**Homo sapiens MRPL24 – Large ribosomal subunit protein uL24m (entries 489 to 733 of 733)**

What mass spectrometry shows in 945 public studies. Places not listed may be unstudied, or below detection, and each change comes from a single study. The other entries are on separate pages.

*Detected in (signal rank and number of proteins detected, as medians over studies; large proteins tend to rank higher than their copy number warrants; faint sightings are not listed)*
• monocytes	rank 2600 of 3900 (1 study)
• cervical squamous cell carcinoma cells	rank 3300 of 6300 (1 study)
• U937 cells	rank 3200 of 5800 (5 studies, 2400 to 4400)
• iPSC-derived astrocytes (Homo sapiens with JC polyomavirus)	rank 3600 of 7600 (1 study)
• MM6 cells	rank 3200 of 5900 (1 study)
• lung	rank 3900 of 8800 (3 studies, 2600 to 4900)
• colon mucosa	rank 2800 of 4600 (2 studies, 2800 to 2900)
• UT-7 cells	rank 3200 of 5900 (1 study)
• breast	rank 3400 of 6600 (2 studies, 2300 to 4500)
• synovial fibroblasts	rank 3300 of 6000 (1 study)
• bronchial epithelial cells (Homo sapiens with Severe acute respiratory syndrome-related coronavirus)	rank 3100 of 5400 (1 study)
• mature monocyte-derived dendritic cells (Homo sapiens with human herpesvirus 2)	rank 2600 of 3800 (1 study)
• RS4;11 cells	rank 3300 of 5800 (1 study)
• bronchial epithelial cells (Homo sapiens with Severe acute respiratory syndrome coronavirus 2)	rank 3100 of 5400 (1 study)
• ML-2 cells	rank 3300 of 5800 (1 study)
• HFFF2 cells (Homo sapiens with Human betaherpesvirus 5)	rank 3600 of 6800 (1 study)
• HaCaT cells (Homo sapiens with Human alphaherpesvirus 1)	rank 3300 of 5800 (1 study)
• tumor	rank 3400 of 6200 (1 study)
• Kasumi-1 cells	rank 3100 of 5200 (2 studies, 2300 to 4000)
• HPNE cells	rank 3100 of 4900 (1 study)
• ovarian clear cell carcinoma cells	rank 3400 of 6100 (1 study)
• OVCAR-8 cells	rank 3500 of 6300 (2 studies, 3100 to 4000)
• Mono-Mac-6 cells	rank 3400 of 6000 (1 study)
• GSC456 glioblastoma stem cells	rank 3700 of 7000 (1 study)
• hESC-derived organoids	rank 3800 of 7200 (1 study)
• A1847 cells	rank 3000 of 4400 (1 study)
• CA1 region of hippocampus	rank 3300 of 5300 (1 study)
• endothelial cells	rank 3000 of 4300 (1 study)
• lentoid bodies	rank 4200 of 8700 (1 study)
• naive pluripotent stem cells	rank 3000 of 4300 (1 study)
• melanoma	rank 3900 of 7400 (2 studies, 2900 to 5000)
• dentate gyrus	rank 3200 of 4900 (1 study)
• gingival fibroblasts (Homo sapiens with Human alphaherpesvirus 1)	rank 3300 of 5200 (1 study)
• HK-2 cells (Homo sapiens with Severe acute respiratory syndrome coronavirus 2)	rank 3000 of 4300 (1 study)
• naive T cells	rank 3400 of 5400 (1 study)
• LPS141 cells	rank 3800 of 6600 (1 study)
• BT40 cells	rank 3200 of 4600 (1 study)
• Burkitt lymphoma tumor	rank 3200 of 4900 (1 study)
• HPAF-II cells	rank 3300 of 4900 (1 study)
• head and neck squamous cell carcinoma tumor	rank 4500 of 9200 (1 study)
• NALM-6 cells	rank 4200 of 8100 (1 study)
• retinal pigment epithelium	rank 4000 of 7100 (1 study)
• HEL92.1.7 cells	rank 3600 of 5800 (1 study)
• Capan-2 cells	rank 3300 of 4900 (1 study)
• iPSC-derived dopaminergic neurons	rank 4400 of 8800 (1 study)
• enteroids	rank 3800 of 6300 (1 study)
• COR-L24 cells	rank 4400 of 8500 (1 study)
• skin	rank 3400 of 5000 (2 studies, 3200 to 3600)
• organotypic epidermis	rank 4000 of 6700 (1 study)
• cortical organoids	rank 3600 of 5400 (2 studies, 3300 to 3900)
• KG-1a cells	rank 3800 of 6000 (1 study)
• cerebral cortex	rank 3900 of 6100 (2 studies, 3400 to 4300)
• temporal cortex	rank 3600 of 5300 (1 study)
• midbrain organoids	rank 4000 of 6300 (1 study)
• exocrine pancreas parenchyma	rank 3900 of 5900 (1 study)
• SCaBER cells	rank 3700 of 5400 (1 study)
• HCCLM3 cells	rank 3900 of 5800 (1 study)
• CD34+ hematopoietic stem/progenitor cells	rank 4300 of 7000 (1 study)
• pancreatic tumor	rank 4800 of 8200 (2 studies, 4500 to 5100)
• liver sinusoidal endothelial cells	rank 4300 of 6800 (1 study)
• LM2 cells	rank 4800 of 7400 (1 study)
• iPSC-derived neuronal cells	rank 4900 of 7600 (1 study)
• articular chondrocytes	rank 4800 of 7200 (1 study)
• white matter	rank 4800 of 6900 (1 study)
• hippocampal graft (Homo sapiens with Mus musculus)	rank 5100 of 7600 (1 study)

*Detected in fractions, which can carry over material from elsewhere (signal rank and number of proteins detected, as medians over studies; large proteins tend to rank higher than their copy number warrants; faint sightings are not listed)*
• HEK293T cells, mitoribosomes	rank 7 of 580 (1 study)
• K562 cells, mitochondria	rank 220 of 3100 (1 study)
• mammary epithelial cells, ribosomes	rank 150 of 880 (1 study)
• HEK293 cells, polysome fractions 9-10	rank 280 of 2900 (1 study)
• HEK293T cells, mitochondria	rank 300 of 2800 (3 studies, 210 to 470)
• U2OS cells, mitochondria-enriched membranes	rank 430 of 3900 (1 study)
• HCT116 cells, mitochondria	rank 300 of 1900 (2 studies, 160 to 440)
• HEK293 cells, polysome fractions 11-20	rank 360 of 2300 (1 study)
• HEK293F cells, microsomes	rank 470 of 3500 (1 study)
• HEK293 cells, mitochondria	rank 470 of 3400 (5 studies, 240 to 680)
• HAP1 cells, mitochondria	rank 430 of 2700 (1 study)
• K562 cells, mitochondria soluble fraction	rank 400 of 2200 (1 study)
• fibroblasts, mitochondria	rank 430 of 2300 (1 study)
• induced pluripotent stem cells, mitochondria-enriched membranes	rank 620 of 3300 (1 study)
• fibroblasts, mitochondria-enriched membranes	rank 620 of 3100 (1 study)
• SH-SY5Y cells, mitochondria	rank 610 of 3000 (1 study)
• engineered vascular tissue, ECM-enriched extract (guanidine)	rank 1100 of 7800 (1 study)
• IMR-90 cells, insoluble fraction	rank 1100 of 7300 (1 study)
• U2OS cells, mitochondrial membranes	rank 930 of 3600 (1 study)
• MDA-MB-231 cells, membranes	rank 1000 of 4300 (1 study)
• umbilical vein endothelial cells, mitochondria	rank 840 of 2900 (1 study)
• SK-N-AS cells, plasma membrane	rank 1100 of 4400 (1 study)
• IMR-90 cells, soluble fraction	rank 1400 of 7100 (1 study)
• K562 cells, lysosomal insoluble fraction	rank 980 of 3600 (1 study)
• fibroblasts, organelles	rank 1500 of 6700 (1 study)
• fibroblasts, organelles (Homo sapiens with Murine respirovirus)	rank 1700 of 6700 (1 study)
• engineered vascular tissue, soluble extract	rank 2000 of 8100 (1 study)
• fibroblasts, nucleus	rank 1900 of 6600 (1 study)
• fibroblasts, nucleus (Homo sapiens with Murine respirovirus)	rank 1900 of 6600 (1 study)

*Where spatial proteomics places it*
• mitochondrion	U2OS cells, Flp-In 293 cells, MRC-5 cells, fibroblasts, HFFF2 cells, liver, HEK293 cells, SGBS adipocytes, THP-1 cells, iNeurons, iPSC-CMs, CFBE41o- cells, A549 cells

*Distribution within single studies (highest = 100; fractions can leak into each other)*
• EBV B lymphoblastoid cells cell surface 100, RS4;11 cells cell surface 74, BV-173 cells cell surface 48, TOM-1 cells cell surface 38, down to BEL-1 cells cell surface 21
• T47D cells 100, BT-20 cells 60, HCC1937 cells 51, MDA-MB-415 cells 6
• HL-60 cells 100, PLB-985 cells 65, OCI-AML3 cells 60, SD-1 cells 59, down to PL-21 cells 21
• KYSE-270 cells 100, SU.86.86 cells 97, TT cells 90, COR-L24 cells 25
• fractions of trophectoderm stem cells: nanovesicles 100, whole 44
• CAL-33 cells 100, SK-N-AS cells 74, HEK293T cells 72, Jurkat cells 38
• HuH-1 cells 100, HepG2 cells 88, HuH-6 cells 69, HLF cells 57, down to Hep3B cells 46
• BLM cells 100, NCI-H1975 cells 81, K562 cells 80, SK-MEL-147 cells 80, down to LPS141 cells 48
• PANC-1 cells 100, HPAC cells 79, AsPC-1 cells 59, Panc 10.05 cells 54, down to MIA PaCa-2 cells 45
• HuH-1 cells 100, HepG2 cells 88, Huh-6 cells 69, PH5CM-LTb1 cells 66, down to Hep3B cells 46
• NBL-S cells 100, SH-SY5Y cells 31, NLF cells 30
• fractions of neural stem cells: whole 100, cytosol 92, nucleus 44
• MCF10A cells 100, BT-549 cells 35, MDA-MB-231 cells 33
• fractions of MDA-MB-231 cells: motile vesicles 100, blebbisomes 53, large extracellular vesicles 19, small extracellular vesicles 3

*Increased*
• 22Rv1 prostate cancer cells vs benign RWPE-1 cells, both in MEM — human 22Rv1 prostate cancer cells vs human RWPE-1 benign prostate epithelial cells — 2x (n=3)
• 2-cell embryo vs germinal vesicle oocyte — human oocytes and preimplantation embryos from clinically discarded material — 2.6x (n=2)
• auranofin vs untreated control — human A375 melanoma cells — 1.7x (n=3)
• EBV infection (4 days) vs uninfected — primary B cells isolated from human peripheral blood and cultured — 1.4x (n=3)
• EBV infection (7 days) vs uninfected — primary B cells isolated from human peripheral blood and cultured — 1.5x (n=3)
• EBV infection (14 days) vs uninfected — primary B cells isolated from human peripheral blood and cultured — 1.4x (n=3)
• EBV infection (28 days) vs uninfected — primary B cells isolated from human peripheral blood and cultured — 1.5x (n=3)
• adipogenic differentiation (14 days) vs undifferentiated — human bone marrow-derived mesenchymal stromal cells expanded in culture — 1.9x (n=5)
• triple-negative breast tumor vs matched adjacent non-tumor tissue — surgically resected breast tissue from patients with triple-negative breast cancer — 1.9x (n=9)
• 120 days of differentiation vs undifferentiated stem cells — human neocortex-derived neuroepithelial stem cell cultures — 1.8x (n=2)
• rosiglitazone vs solvent control — adipocytes differentiated in culture from stromal vascular fraction cells of human subcutaneous adipose tissue — 2.2x (n=7)
• NUP58 hypomorphic mutant clones vs empty vector control, both early passage — human HAP1 cells — 1.3x (n=3)
• iPSC 201B7 vs parental dermal fibroblasts — human induced pluripotent stem cells 201B7 vs human dermal fibroblasts HDF1388 in culture — 1.8x (n=3)
• day 60 vs day 5 of maturation, wild type — human iPSC-derived cardiomyocytes — 3x (n=3)
• day 60 vs day 5 of maturation, cTnC D65A mutant — human iPSC-derived cardiomyocytes — 2x (n=3)
• day 3 vs day 0 of doxycycline-induced NGN3 differentiation — human NGN3-inducible iPSC-derived neurons (NGN3m line) differentiated in culture — 1.6x (n=3)
• day 5 vs day 0 of doxycycline-induced NGN3 differentiation — human NGN3-inducible iPSC-derived neurons (NGN3m line) differentiated in culture — 1.6x (n=3)
• day 17 of differentiation vs day 0 iPSCs — human Ff-I01 iPSCs differentiated into hepatocyte-like cells in 2D culture — 2.1x (n=2)
• imatinib-resistant ImR vs parental K562, both drug-free — human K562 chronic myeloid leukemia cells and their imatinib-resistant derivative ImR — 1.4x (n=4)
• differentiation day 3 (72 h) vs proliferating myoblasts (day -1) — immortalized human KM155C25 skeletal muscle satellite cells — 1.3x (n=3)
• hepatocellular carcinoma tumor vs adjacent non-tumor tissue — liver tissue from patients with hepatocellular carcinoma — 2.7x (n=124)
• hepatocellular carcinoma tumor vs adjacent non-tumorous liver — immune cell-depleted cell pellets (tumor, hepatocyte and stromal cells) from liver tissue of patients with hepatocellular carcinoma — 2.8x (n=29)
• severe alcohol-related hepatitis vs healthy liver — RIPA-insoluble protein fraction of human liver tissue — 2.5x (n=11)
• severe alcohol-related hepatitis vs alcohol-related cirrhosis — RIPA-insoluble protein fraction of human liver tissue — 2.3x (n=11)
• MALAT1 knockdown vs negative control — human LM3 hepatocellular carcinoma cells — 1.6x (n=3)
• LNCaP prostate cancer cells vs benign RWPE-1 cells, both in MEM — human LNCaP prostate cancer cells vs human RWPE-1 benign prostate epithelial cells — 1.8x (n=3)
• lung tumor vs normal tumor-adjacent tissue — lung tissue of non-small cell lung cancer patients — 1.5x (n=25)
• E14 (1 µM, 18 h) vs DMSO — human MM.1S multiple myeloma cells — 1.5x (n=4)
• PRLX-93936 (500 nM, 10 h) vs DMSO — human PANC-1 pancreatic cancer cells — 1.5x (n=3)
• day 59 duct-like organoids vs day 13 pancreatic progenitors — pancreatic cells differentiated in vitro from human embryonic stem cell line HUES8 — 1.4x (n=3)
• FT671 vs DMSO, undifferentiated — human SH-SY5Y neuroblastoma cells — 1.6x (n=3)
• retinoic acid in 10% FBS for 6 days vs undifferentiated — human SH-SY5Y neuroblastoma cells — 1.6x (n=3)
• MVA infection (12 h) vs mock-infected (12 h) — PMA-differentiated human THP-1 macrophages — 1.3x (n=2)

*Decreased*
• PeS-9 (4 µM, 48 h) vs DMSO vehicle — human 22Rv1 prostate cancer cells — 1.7x (n=3)
• PRDX6 knockdown vs control siRNA — human A549 lung carcinoma cells — quantified only in Control (n=3)
• LPS (24 h) vs untreated — differentiated polarized monolayers of human ARPE-19 cells — 2.7x (n=3)
• osteogenic induction for 14 days vs growth medium (day 0), mock control cells — human ASC/TERT1 adipose-derived mesenchymal stem cells carrying an empty vector — 1.8x (n=3)
• 24 h after induction vs uninduced, both DMSO vehicle — chromatin fraction of human BLaER1 cells — 2.5x (n=3)
• DZNep vs vehicle, SARS-CoV-2 infected — primary normal human bronchial epithelial cells (NHBE) grown in culture — 1.9x (n=6)
• BT-549 triple-negative breast cancer cells vs non-tumorigenic MCF-10A cells — human BT-549 breast cancer cells vs human MCF-10A breast epithelial cells — 2.8x (n=9)
• IMT1 (24 h) vs untreated — cultured human cancer cells — 1.5x (n=5)
• IMT1 (48 h) vs untreated — cultured human cancer cells — 2.3x (n=5)
• IMT1 (96 h) vs untreated — cultured human cancer cells — 3.3x (n=5)
• day 43 vs day 0 of differentiation — human cerebral organoids derived from stem cells — 1.6x (n=4)
• day 70 vs day 0 of differentiation — human cerebral organoids derived from stem cells — 2x (n=4)
• day 120 vs day 0 of differentiation — human cerebral organoids derived from stem cells — 2.1x (n=4)
• 20 µM berberine vs DMSO control — human DLD-1 colon cancer cells — 3.1x (n=3, technical repeats)
• 40 µM berberine vs DMSO control — human DLD-1 colon cancer cells — 3.8x (n=3, technical repeats)
• Barrett's esophagus vs normal esophagus — esophageal biopsies from humans — 6.3x (n=5)
• cerebral amyloid angiopathy vs non-demented controls (Braak 0-3) — frontal cortex tissue homogenates from human donors — 1.5x (n=5)
• chloroquine vs untreated — human Hap1 cells — 1.4x (n=2)
• 20 µM berberine vs DMSO control — human HCT116 colon cancer cells — 2.2x (n=3, technical repeats)
• ATP5MG-tFT expression vs no fusion protein — human HEK293 Flp-In T-REx cells — 1.6x (n=4)
• ATP5MG-tFT vs ILE-Deg-tFT expression — human HEK293 Flp-In T-REx cells — 1.6x (n=4)
• GTPBP8 knockout vs wild type — mitochondria isolated from human HEK293 cells — 1.6x (n=3)
• MFN2 knockout vs wild type — human HEK293 cells — 1.7x (n=5)
• COX6B1 knockout vs wild type — human HEK293 cells — 2.2x (n=3)
• ATP5F1B knockout vs wild type — human HEK293 cells — 2.1x (n=3)
• doxycycline-induced SPG7 E409Q vs uninduced (DMSO) — human HEK cells with inducible His-tagged SPG7 — 2.7x (n=5)
• chronic heat stress 39 °C for 1 day vs 37 °C, Hsp90α knockout — human HEK293T cells — 1.6x (n=3)
• chronic heat stress 39 °C for 4 days vs 37 °C, Hsp90α knockout — human HEK293T cells — 2.1x (n=3)
• chronic heat stress 39 °C for 1 day vs 37 °C, Hsp90β knockout — human HEK293T cells — 1.5x (n=3)
• chronic heat stress 39 °C for 4 days vs 37 °C, Hsp90β knockout — human HEK293T cells — 1.8x (n=3)
• HNF4A DNA-binding domain deletion vs wild type, at day 9 — hepatic progenitor cells (day 9 of differentiation) derived from human embryonic stem cells — 1.6x (n=4)
• HNF4A DNA-binding domain deletion vs wild type, at day 16 — immature hepatocytes (day 16 of differentiation) derived from human embryonic stem cells — 1.8x (n=4)
• elesclomol with CuCl2 vs vehicle (DMSO) — human HT-1080 fibrosarcoma cells — 1.4x (n=3)
• day 7 vs day 0 of differentiation — human imBMEP-A immortalized bone marrow erythroid progenitor cells — 2.6x (n=8)
• hydrogen peroxide (2 h, lysed 24 h later) vs untreated — proliferative early-passage human IMR90 lung fibroblasts — 2.4x (n=3)
• pro-fibrotic conditions (no bFGF, higher seeding density) vs control (bFGF) — decellularized extracellular matrix deposited by iPSC-derived cardiac fibroblasts — 2.4x (n=3)
• MYLIP knockdown vs non-targeting control — lysosomes isolated by Lyso-IP from human K562 CRISPRi cells (total lysosomal extract) — 1.3x (n=3)
• ATP6V1E1 knockdown vs non-targeting control — lysosomes isolated by Lyso-IP from human K562 CRISPRi cells (total lysosomal extract) — 1.3x (n=3)
• apalutamide-resistant vs parental — human LNCaP prostate cancer cells grown as 3D organoids in matrix — 1.6x (n=4)
• GC7 vs untreated — human LNCaP prostate cancer cells — 4.6x (n=3)
• day 15 of differentiation vs day 0, wild type — human LUHMES cells differentiated towards neurons in culture — 1.7x (n=3)
• TGF-β1 (10 days) vs untreated — human MCF10A cells — 1.3x (n=2)
• long-term estrogen-deprived (LTED) vs parental, both serum-starved and unstimulated — human MCF7 breast cancer cells — 1.6x (n=3)
• long-term estrogen-deprived (LTED) cells in their own estrogen-free medium vs parental cells in normal medium — human MCF7 breast cancer cells — 1.5x (n=3)
• long-term estrogen deprivation vs parental regular medium — human MCF7 breast cancer cells — 1.6x (n=3)
• TR-57 (150 nM, 48 h) vs DMSO vehicle — human MDA-MB-231 triple-negative breast cancer cells — 4.1x (n=11)
• MDA-MB-231 triple-negative breast cancer cells vs non-tumorigenic MCF-10A cells — human MDA-MB-231 breast cancer cells vs human MCF-10A breast epithelial cells — 3x (n=9)
• EZH2 inhibitor vs DMSO — human OCI-Ly18 diffuse large B cell lymphoma cells — 1.6x (n=4)
• BCL2 inhibitor (72 h) vs DMSO — human high-grade serous ovarian cancer cells — 2x (n=3)
• day 3 vs day 0 of neuronal induction, 2D culture — human ReNcell neural stem cells differentiated into neurons — 1.3x (n=2)
• day 8 vs day 0 of neuronal induction, 2D culture — human ReNcell neural stem cells differentiated into neurons — 1.8x (n=2)
• day 18 vs day 0 of neuronal induction, 2D culture — human ReNcell neural stem cells differentiated into neurons — 1.7x (n=2)
• day 8 vs day 0 of neuronal induction, 3D culture — human ReNcell neural stem cells differentiated into neurons — 1.6x (n=2)
• day 18 vs day 0 of neuronal induction, 3D culture — human ReNcell neural stem cells differentiated into neurons — 1.5x (n=2)
• palbociclib alone (enlarged) vs palbociclib plus Torin1 for 6 days — human RPE1 cells arrested in G1 with palbociclib — 1.3x (n=3)
• 10 µM TBBPA vs DMSO (8 days) — in vitro differentiated human SGBS adipocytes — 3x (n=4)
• 500 nM decitabine vs untreated — human SKOV3-IP1 ovarian cancer cells — 1.8x (n=3)
• DON vs untreated — human U1 promonocytic cells latently infected with HIV-1 — 1.4x (n=3)
• DON plus prostratin vs untreated — human U1 promonocytic cells latently infected with HIV-1 — 1.5x (n=3)

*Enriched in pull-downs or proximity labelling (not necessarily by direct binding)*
• FLAG-SPSB1 pull-down vs empty vector pull-down — anti-FLAG pull-downs from human 293FT cells — 5.5x (n=4)
• GFP-ELOF1 pull-down vs GFP alone, untreated — GFP pull-downs from chromatin-enriched fractions of human cells — 4.9x (n=4)
• mutant GFP-ELOF1 pull-down vs GFP alone, untreated — GFP pull-downs from chromatin-enriched fractions of human cells — 4.2x (n=4)
• Sid bait pull-down vs resin without bait, untreated cells — Sid-bait resin pull-downs from human cultured cells — quantified only in untreated, Sid (n=3)
• Sid bait pull-down vs resin without bait, monensin-treated cells — Sid-bait resin pull-downs from human cultured cells — quantified only in monensin, Sid (n=3)
• SpCas9-Flag pull-down vs negative control pull-down — anti-FLAG pull-downs from human DU145 cells — 3.1x (n=3)
• BirA*-ARGLU1 pull-down vs BirA* alone, both vehicle-treated — BioID streptavidin pull-downs of BirA*-ARGLU1 from human Flp-In T-REx 293 cells vs streptavidin pull-downs of BirA* control from human Flp-In T-REx 293 cells — 14x (n=2)
• hnRNP U immunoprecipitation vs control IgG — immunoprecipitates from cytoplasmic extracts of human HCT116 cells — quantified only in hnRNP U IP (n=4)
• anti-p62 immunoprecipitation vs IgG control, tetrasomy 5 cells with bafilomycin A1 — immunoprecipitates from human HCT116 colon carcinoma cells — quantified only in 5/4 p62 BafA1 (n=4)
• tLT330-BirA*Flag pull-down vs BirA*Flag alone — streptavidin pull-downs from human HEK293 cells — 3.4x (n=3)
• GTPBP8-BirA* vs mitochondrial targeting sequence-BirA* control — streptavidin pull-downs of biotinylated proteins from mitochondria of human HEK293 Flp-In T-REx cells expressing BirA* fusions — 2.3x (n=3)
• GTPBP8 S124A-BirA* vs mitochondrial targeting sequence-BirA* control — streptavidin pull-downs of biotinylated proteins from mitochondria of human HEK293 Flp-In T-REx cells expressing BirA* fusions — 2.5x (n=3)
• NDUFAB1-FLAG pull-down vs wild-type control pull-down — anti-FLAG pull-downs from human HEK293T cells — 5.6x (n=3)
• GTPBP5::FLAG pull-down vs control HEK293T FLAG pull-down — anti-FLAG pull-downs from mitochondria of human HEK293T Flp-In T-REx cells — 11x (n=2)
• H1.2 pull-down vs empty beads — Strep-Tactin pull-downs from human HEK293T cell lysate — 51x (n=3)
• organic solvent extraction of cross-linked nucleic acid-protein complexes vs total cell lysate — human 293T cells — 3.4x (n=3)
• Af1521 beads vs empty beads, with wild-type PARP14 expressed — Af1521 macrodomain pull-downs from human HEK293T cells expressing YFP-PARP14 vs empty control-bead pull-downs from human HEK293T cells expressing YFP-PARP14 — quantified only in WT Af1521 (n=5, technical repeats)
• EMC1-myc (Bpa variants) pull-down vs empty vector control — anti-myc pull-downs from human HEK293T cells — 2.8x (n=4)
• Flag-YTHDC1 pull-down vs empty vector pull-down — anti-FLAG pull-downs from human HEK293T cells — 6x (n=3)
• HA-tagged IGF2BP2 pull-down vs empty-vector control pull-down, mock-infected — anti-HA pull-downs from human Huh7.5 hepatoma cells — quantified only in IGF2BP2 mock (n=5)
• HA-tagged IGF2BP2 pull-down vs empty-vector control pull-down, Zika virus-infected — anti-HA pull-downs from human Huh7.5 hepatoma cells — quantified only in IGF2BP2 ZIKV (n=5)
• EV RNA-tagged pull-down vs control, 5 h co-incubation — RNA-binding protein pull-downs from human Jurkat T cells co-incubated with EVs from RBE cells — 5.3x (n=3)
• StcE E447D pull-down vs unenriched lysate — StcE E447D mucin pull-downs from human K562 leukemia cell lysate vs human K562 leukemia cell lysate — 20x (n=3)
• ERα pull-down vs IgG, both DMSO-treated — RIME pull-downs from human MCF-7 cells — quantified only in ER DMSO (n=4)
• ERα pull-down vs IgG, both dTRIM24-treated — RIME pull-downs from human MCF-7 cells — quantified only in ER dTRIM24 (n=4)
• anti-ER pull-down vs rabbit IgG, both DMSO-treated — RIME pull-downs from human MCF7 cells — 4.3x (n=4)
• SRSF7-GFP pull-down vs GFP alone, both with DMSO-free untreated cells — anti-GFP pull-downs from human MDA-MB-231 cells expressing SRSF7-GFP vs anti-GFP pull-downs from human MDA-MB-231 cells expressing GFP — 5.5x (n=4)
• StcE E447D pull-down vs unenriched lysate — StcE E447D mucin pull-downs from human OVCAR-3 ovarian cancer cell lysate vs human OVCAR-3 ovarian cancer cell lysate — 13x (n=3)
• FLAG-CT45 pull-down vs FLAG alone — anti-FLAG pull-downs from human OVCAR5 cells — 2.3x (n=3)
• Flag-VHL pull-down vs control pull-down — anti-FLAG pull-downs from human RCC4 cells — quantified only in Flag-VHL (n=3)
• HA-Ub-PA probe pull-down vs no-probe control — anti-HA pull-downs from human SH-SY5Y neuroblastoma cell lysates — 3.8x (n=2)
• StcE E447D pull-down vs unenriched lysate — StcE E447D mucin pull-downs from human SK-BR-3 breast cancer cell lysate vs human SK-BR-3 breast cancer cell lysate — 13x (n=3)

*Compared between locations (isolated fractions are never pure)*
• membrane/organelle fraction vs cytosol, resting cells — Homo sapiens CD4+ T cells — 3.9x higher (n=3)
• nuclear fraction vs cytoplasmic fraction — Homo sapiens HEK293F cells — 2.8x higher (n=4)
• microsomes vs cell lysate — human HEK293T cells expressing cleavable epitope-tagged REEP5 — 1.6x lower (n=3)
• microsomes vs cell lysate — human HEK293T cells expressing cleavable epitope-tagged SEC61b — 2.4x lower (n=3)
• HepG2 cells vs PH5CH hepatocytes — Homo sapiens — 1.7x higher (n=3)
• HT-29 cells vs iPSCs — Homo sapiens — 1.3x higher (n=3)
• hiPS cells vs HEK293 cells, both carrying inducible KRAB-dCas9 — Homo sapiens — 2.7x lower (n=3)
• KURAMOCHI vs CAOV3 cells — Homo sapiens — 1.8x higher (n=6)
• MoVes vs small EVs — extracellular vesicles from human MDA-MB-231 breast cancer cells — 28x higher (n=3)
• nucleus vs whole cell input — human neural stem cells — 2.3x lower (n=4)
• nucleus vs cytosol — human neural stem cells — 2.1x lower (n=4)
• extruded nanovesicles vs whole cell lysate — Homo sapiens trophectoderm stem cells — 1.9x higher (n=5)